# Arabinono-1,4-lactone

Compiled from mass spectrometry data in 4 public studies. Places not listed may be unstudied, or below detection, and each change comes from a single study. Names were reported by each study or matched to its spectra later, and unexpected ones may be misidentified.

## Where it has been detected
  mother bulb (Corydalis yanhusuo) | 1 study
  son bulb (Corydalis yanhusuo) | 1 study
  cerebral cortex (Mus musculus) | 1 study
  tumor-associated myeloid cells (Mus musculus) | 1 study
  microglia (Mus musculus) | 1 study

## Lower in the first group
  maturity period vs expansion period — mother bulbs of field-grown Corydalis yanhusuo — 2.2× (n=3)
  maturity period vs expansion period — son bulbs of field-grown Corydalis yanhusuo — 1.9× (n=3)
  radiation plus nanoparticle therapy vs radiation alone — Gr1-positive tumor-associated myeloid cells isolated by magnetic beads from brain tumors of glioma-bearing mice — 5.2× (n=3)